# HexCer 18:0;O3/23:0;O

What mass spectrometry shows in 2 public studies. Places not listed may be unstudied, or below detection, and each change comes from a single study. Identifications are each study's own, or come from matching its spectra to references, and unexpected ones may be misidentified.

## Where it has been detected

* feces (Mus musculus) | 1 study
* kidney (Mus musculus) | 1 study
* small intestine (Mus musculus) | 1 study
* liver (Mus musculus) | 1 study
* liver tumor (Mus musculus) | 1 study